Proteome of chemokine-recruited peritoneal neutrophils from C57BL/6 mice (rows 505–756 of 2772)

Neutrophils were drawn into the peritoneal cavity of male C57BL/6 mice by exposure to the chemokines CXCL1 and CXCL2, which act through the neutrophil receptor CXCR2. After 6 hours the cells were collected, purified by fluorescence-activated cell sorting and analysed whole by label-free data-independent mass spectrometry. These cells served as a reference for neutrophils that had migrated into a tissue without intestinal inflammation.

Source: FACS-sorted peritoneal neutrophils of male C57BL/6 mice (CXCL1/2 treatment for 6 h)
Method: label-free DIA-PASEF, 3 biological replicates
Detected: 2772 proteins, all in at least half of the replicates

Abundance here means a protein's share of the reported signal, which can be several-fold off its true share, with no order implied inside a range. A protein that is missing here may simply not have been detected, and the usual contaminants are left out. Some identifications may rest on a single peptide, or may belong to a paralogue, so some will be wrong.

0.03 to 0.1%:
ATP-citrate synthase (Acly)
Acylphosphatase-1 (Acyp1)
Disintegrin and metalloproteinase domain-containing protein 10 (Adam10)
Adenosylhomocysteinase (Ahcy)
Adenylate kinase 2, mitochondrial (Ak2)
AMP deaminase 2 (Ampd2)
AMP deaminase 3 (Ampd3)
AP-1 complex subunit gamma-1 (Ap1g1)
Apoptosis inhibitor 5 (Api5)
Rho guanine nucleotide exchange factor 6 (Arhgef6)
Arylsulfatase B (Arsb)
Ubiquitin-like modifier-activating enzyme ATG7 (Atg7)
Bifunctional purine biosynthesis protein ATIC (Atic)
Copper transport protein ATOX1 (Atox1)
ATP synthase peripheral stalk subunit OSCP, mitochondrial (Atp5po)
V-type proton ATPase subunit B, brain isoform (Atp6v1b2)
Cullin-associated NEDD8-dissociated protein 2 (Cand2)
Calpain-1 catalytic subunit (Capn1)
Caspase-1 (Casp1)
T-complex protein 1 subunit beta (Cct2)
CCAAT/enhancer-binding protein beta (Cebpb)
Collagen alpha-5(VI) chain (Col6a5)
Coatomer subunit alpha (Copa)
Cytochrome c oxidase subunit 4 isoform 1, mitochondrial (Cox4i1)
Cytochrome c oxidase subunit 5B, mitochondrial (Cox5b)
Cytochrome c oxidase subunit 7A2, mitochondrial (Cox7a2)
Copine-3 (Cpne3)
Protein CREG1 (Creg1)
Dolichyl-diphosphooligosaccharide--protein glycosyltransferase 48 kDa subunit (Ddost)
ATP-dependent RNA helicase DHX15 (Dhx15)
ATP-dependent RNA helicase A (Dhx9)
Dihydrolipoyl dehydrogenase, mitochondrial (Dld)
Eukaryotic translation initiation factor 2 subunit 3, X-linked (Eif2s3x)
Eukaryotic translation initiation factor 3 subunit A (Eif3a)
Eukaryotic translation initiation factor 4H (Eif4h)
Erlin-2 (Erlin2)
Electron transfer flavoprotein subunit alpha, mitochondrial (Etfa)
Fibulin-1 (Fbln1)
Glyoxalase domain-containing protein 4 (Glod4)
Glycolipid transfer protein (Gltp)
G-protein beta subunit (Gnb1)
Glycogen [starch] synthase, muscle (Gys1)
Histone H1.2 (H1-2)
Trifunctional enzyme subunit beta, mitochondrial (Hadhb)
Tyrosine-protein kinase HCK (Hck)
Histone deacetylase 1 (Hdac1)
Hexokinase-1 (Hk1)
60 kDa heat shock protein, mitochondrial (Hspd1)
Interferon-induced 35 kDa protein homolog (Ifi35)
GTP-binding protein (Ifi47)
Keratin, type I cytoskeletal 19 (Krt19)
LIM and senescent cell antigen-like-containing domain protein 1 (Lims1)
U6 snRNA-associated Sm-like protein LSm4 (Lsm4)
Microtubule-actin cross-linking factor 1, isoforms 1/2/3/4 (Macf1)
[F-actin]-monooxygenase MICAL1 (Mical1)
Myosin light chain 1/3, skeletal muscle isoform (Myl1/Myl3)
Myosin regulatory light polypeptide 9 (Myl9)
Puromycin-sensitive aminopeptidase (Npepps)
Nucleophosmin (Npm1)
5'-nucleotidase (Nt5e)
Nucleobindin-2 (Nucb2)
Programmed cell death protein 5 (Pdcd5)
Programmed cell death 6-interacting protein (Pdcd6ip)
PDZ and LIM domain protein 5 (Pdlim5)
Prefoldin subunit 2 (Pfdn2)
Phosphoglycerate kinase 2 (Pgk2)
6-phosphogluconolactonase (Pgls)
Phosphoglucomutase-1 (Pgm1)
Serine/threonine-protein phosphatase PP1-alpha catalytic subunit (Ppp1ca)
Peroxiredoxin-2 (Prdx2)
Serine/threonine-protein kinase D2 (Prkd2)
Pre-mRNA-processing-splicing factor 8 (Prpf8)
PC4 and SFRS1-interacting protein (Psip1)
Proteasome subunit beta type-1 (Psmb1)
26S proteasome non-ATPase regulatory subunit 2 (Psmd2)
Receptor-type tyrosine-protein phosphatase C (Ptprc)
Ras-related protein Rab-8A (Rab8a)
UV excision repair protein RAD23 homolog B (Rad23b)
Arginine--tRNA ligase, cytoplasmic (Rars1)
Protein RCC2 (Rcc2)
Retinol dehydrogenase 12 (Rdh12)
Rho-associated protein kinase 1 (Rock1)
Ribose-5-phosphate isomerase (Rpia)
Large ribosomal subunit protein uL16 (Rpl10)
Large ribosomal subunit protein eL13 (Rpl13)
Large ribosomal subunit protein uL6 (Rpl9)
Large ribosomal subunit protein P1 (Rplp1)
Small ribosomal subunit protein eS17 (Rps17)
Small ribosomal subunit protein uS2 (Rpsa)
Protein S100-A8 (S100a8)
Secretory carrier-associated membrane protein 2 (Scamp2)
Septin-6 (Septin6)
Protein SET (Set)
Splicing factor 3B subunit 3 (Sf3b3)
Splicing factor 3B subunit 5 (Sf3b5)
Endophilin-B1 (Sh3glb1)
Structural maintenance of chromosomes protein 1A (Smc1a)
Structural maintenance of chromosomes protein 3 (Smc3)
Staphylococcal nuclease domain-containing protein 1 (Snd1)
Small nuclear ribonucleoprotein Sm D1 (Snrpd1)
Small nuclear ribonucleoprotein G (Snrpg)
NHP2-like protein 1 (Snu13)
Heterogeneous nuclear ribonucleoprotein Q (Syncrip)
Tubulin-folding cofactor B (Tbcb)
V-type proton ATPase subunit a (Tcirg1)
Serotransferrin (Tf)
Nucleolysin TIAR (Tial1)
Translation machinery-associated protein 7 (Tma7)
Translationally-controlled tumor protein (Tpt1)
Cytochrome b-c1 complex subunit 2, mitochondrial (Uqcrc2)
Vesicle-associated membrane protein 3 (Vamp3)
Vitronectin (Vtn)
WAS/WASL-interacting protein family member 1 (Wipf1)
14-3-3 protein eta (Ywhah)

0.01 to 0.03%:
RIKEN cDNA 1600014C10 gene (1600014C10Rik)
Short-chain specific acyl-CoA dehydrogenase, mitochondrial (Acads)
Acetyl-CoA acetyltransferase, mitochondrial (Acat1)
Polyunsaturated fatty acid 5-lipoxygenase (Alox5)
Acidic leucine-rich nuclear phosphoprotein 32 family member E (Anp32e)
Annexin A7 (Anxa7)
AP-2 complex subunit beta (Ap2b1)
Amyloid beta A4 precursor protein-binding family B member 1-interacting protein (Apbb1ip)
Adipocyte plasma membrane-associated protein (Apmap)
Amyloid-beta precursor protein (App)
Arginase-1 (Arg1)
Rho guanine nucleotide exchange factor 2 (Arhgef2)
ATPase inhibitor, mitochondrial (Atp5if1)
V-type proton ATPase subunit D (Atp6v1d)
V-type proton ATPase subunit H (Atp6v1h)
Basigin (Bsg)
Calcium-regulated heat stable protein 1 (Carhsp1)
Cell division cycle and apoptosis regulator protein 1 (Ccar1)
T-complex protein 1 subunit delta (Cct4)
T-complex protein 1 subunit epsilon (Cct5)
Chromodomain-helicase-DNA-binding protein 4 (Chd4)
Chitinase-3-like protein 1 (Chi3l1)
Cytoskeleton-associated protein 4 (Ckap4)
Calcium-activated chloride channel regulator 1 (Clca1)
CAP-Gly domain-containing linker protein 2 (Clip2)
CKLF-like MARVEL transmembrane domain-containing protein 7 (Cmtm7)
Coatomer subunit gamma-2 (Copg2)
Ubiquinone biosynthesis monooxygenase COQ6, mitochondrial (Coq6)
Coronin-1C (Coro1c)
Copine-1 (Cpne1)
Cytochrome b5 (Cyb5a)
Probable ATP-dependent RNA helicase DDX17 (Ddx17)
DnaJ homolog subfamily A member 2 (Dnaja2)
Dynamin-2 (Dnm2)
Elongation factor 1-delta (Eef1d)
Eukaryotic translation initiation factor 3 subunit C (Eif3c)
Engulfment and cell motility protein 1 (Elmo1)
Elongin-C (Eloc)
Emerin (Emd)
Echinoderm microtubule-associated protein-like 2 (Eml2)
Glycerophosphocholine cholinephosphodiesterase ENPP6 (Enpp6)
Ectonucleoside triphosphate diphosphohydrolase 1 (Entpd1)
Electron transfer flavoprotein subunit beta (Etfb)
Fatty acid-binding protein 5 (Fabp5)
Flap endonuclease 1 (Fen1)
Tyrosine-protein kinase Fgr (Fgr)
Flotillin-1 (Flot1)
Formin-like protein 1 (Fmnl1)
1,4-alpha-glucan-branching enzyme (Gbe1)
ADP-ribosylation factor-binding protein GGA1 (Gga1)
Golgi-associated plant pathogenesis-related protein 1 (Glipr2)
Cytokine-like nuclear factor N-PAC (Glyr1)
Glycerol-3-phosphate dehydrogenase, mitochondrial (Gpd2)
Phospholipid hydroperoxide glutathione peroxidase GPX4 (Gpx4)
GrpE protein homolog 1, mitochondrial (Grpel1)
Glutathione S-transferase omega-1 (Gsto1)
Histidine--tRNA ligase, cytoplasmic (Hars1)
Histone deacetylase 7 (Hdac7)
Adenosine 5'-monophosphoramidase HINT1 (Hint1)
Heterogeneous nuclear ribonucleoprotein A1 (Hnrnpa1)
Heterogeneous nuclear ribonucleoprotein H2 (Hnrnph2)
Heterogeneous nuclear ribonucleoprotein U-like protein 2 (Hnrnpul2)
11-beta-hydroxysteroid dehydrogenase 1 (Hsd11b1)
Estradiol 17-beta-dehydrogenase 11 (Hsd17b11)
Hypoxia up-regulated protein 1 (Hyou1)
DNA-binding protein Ikaros (Ikzf1)
Phosphatidylinositol 3,4,5-trisphosphate 5-phosphatase 1 (Inpp5d)
IST1 homolog (Ist1)
L-lactate dehydrogenase B chain (Ldhb)
Lysosomal acid lipase/cholesteryl ester hydrolase (Lipa)
Acyl-protein thioesterase 2 (Lypla2)
Lysosomal alpha-mannosidase (Man2b1)
Epididymis-specific alpha-mannosidase (Man2b2)
Amine oxidase [flavin-containing] A (Maoa)
Mitogen-activated protein kinase 1 (Mapk1)
Mitogen-activated protein kinase 3 (Mapk3)
Matrin-3 (Matr3)
Methionine aminopeptidase 2 (Metap2)
Alpha-1,3-mannosyl-glycoprotein 4-beta-N-acetylglucosaminyltransferase C (Mgat4c)
Small ribosomal subunit protein uS5m (Mrps5)
Metastasis-associated protein MTA2 (Mta2)
Mitochondrial amidoxime reducing component 2 (Mtarc2)
C-1-tetrahydrofolate synthase, cytoplasmic (Mthfd1)
Major vault protein (Mvp)
NAD kinase (Nadk)
SH2/SH3 adapter protein Nck1 (Nck1)
Vesicle-fusing ATPase (Nsf)
Olfactomedin-4 (Olfm4)
Ubiquitin thioesterase OTUB1 (Otub1)
Protein kinase C and casein kinase substrate in neurons protein 2 (Pacsin2)
Serine/threonine-protein kinase PAK 2 (Pak2)
Prohibitin-2 (Phb2)
Phosphatidylinositol transfer protein alpha isoform (Pitpna)
1-phosphatidylinositol 4,5-bisphosphate phosphodiesterase gamma-2 (Plcg2)
5'-3' exonuclease PLD4 (Pld4)
Bifunctional polynucleotide phosphatase/kinase (Pnkp)
Peptidyl-prolyl cis-trans isomerase D (Ppid)
Serine/threonine-protein phosphatase 2A 56 kDa regulatory subunit alpha isoform (Ppp2r5a)
Pre-mRNA-processing factor 19 (Prpf19)
Ribose-phosphate pyrophosphokinase 1 (Prps1)
Proteasome subunit beta type-2 (Psmb2)
26S proteasome regulatory subunit 10B (Psmc6)
Tyrosine-protein phosphatase non-receptor type 1 (Ptpn1)
Tyrosine-protein phosphatase non-receptor type 11 (Ptpn11)
Receptor-type tyrosine-protein phosphatase eta (Ptprj)
Rab11 family-interacting protein 1 (Rab11fip1)
Regulator of chromosome condensation (Rcc1)
Large ribosomal subunit protein eL20 (Rpl18a)
Large ribosomal subunit protein eL32 (Rpl32)
Large ribosomal subunit protein uL4 (Rpl4)
Small ribosomal subunit protein uS11 (Rps14)
Small ribosomal subunit protein eS4 (Rps4x)
Small ribosomal subunit protein eS7 (Rps7)
RuvB-like 1 (Ruvbl1)
SUMO-activating enzyme subunit 1 (Sae1)
Splicing factor 3A subunit 3 (Sf3a3)
Src kinase-associated phosphoprotein 2 (Skap2)
Electrogenic aspartate/glutamate antiporter SLC25A12, mitochondrial (Slc25a12)
Sodium/nucleoside cotransporter 2 (Slc28a2)
U1 small nuclear ribonucleoprotein 70 kDa (Snrnp70)
SNW domain-containing protein 1 (Snw1)
Sorting nexin-6 (Snx6)
Superoxide dismutase [Mn], mitochondrial (Sod2)
Spermidine synthase (Srm)
Signal transducer and activator of transcription 1 (Stat1)
Stromal interaction molecule 1 (Stim1)
Serine/threonine-protein kinase 24 (Stk24)
Stomatin-like protein 2, mitochondrial (Stoml2)
Antigen peptide transporter 2 (Tap2)
Transmembrane emp24 domain-containing protein 9 (Tmed9)
Tumor protein D54 (Tpd52l2)
Tubulin polymerization-promoting protein family member 3 (Tppp3)
Transformer-2 protein homolog beta (Tra2b)
Splicing factor U2AF 35 kDa subunit (U2af1)
Ubiquitin-conjugating enzyme E2 D3 (Ube2d3)
Ubiquitin-conjugating enzyme E2 variant 1 (Ube2v1)
UDP-glucose:glycoprotein glucosyltransferase 1 (Uggt1)
Vacuolar protein sorting-associated protein 4B (Vps4b)